**Caenorhabditis elegans bbln-1 (Bublin coiled-coil protein)**

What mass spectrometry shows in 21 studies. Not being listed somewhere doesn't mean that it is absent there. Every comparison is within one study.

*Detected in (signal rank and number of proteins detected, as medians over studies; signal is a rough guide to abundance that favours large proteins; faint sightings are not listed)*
  L4 larva: no. 1200 of 6000 (1 study)
  whole animal: no. 1400 of 3300 (4 studies, 30 to 2100)
  young adult: no. 1800 of 5200 (2 studies, 1100 to 2600)
  intestine: no. 1300 of 2100 (1 study)
  whole body: no. 2400 of 5200 (6 studies, 1800 to 3600)
  whole organism: no. 2200 of 3800 (7 studies, 400 to 3500)
  larva: no. 2100 of 3300 (1 study)

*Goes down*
  1-day-old adult Caenorhabditis elegans sek-1 mutant worms | cisplatin (300 ug/ml, 6 h) vs untreated, in sek-1 mutants | 1.5x (n=4)

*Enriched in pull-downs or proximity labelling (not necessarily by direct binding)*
  anti-GFP pull-downs from Caenorhabditis elegans animals grown in liquid culture | GFP-BBLN-1 pull-down vs GFP alone | quantified only in BBLN-1 bait (n=3)

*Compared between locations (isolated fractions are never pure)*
  Caenorhabditis elegans | gonad vs intestine, tissue pooled from five worms | 13x lower (n=4)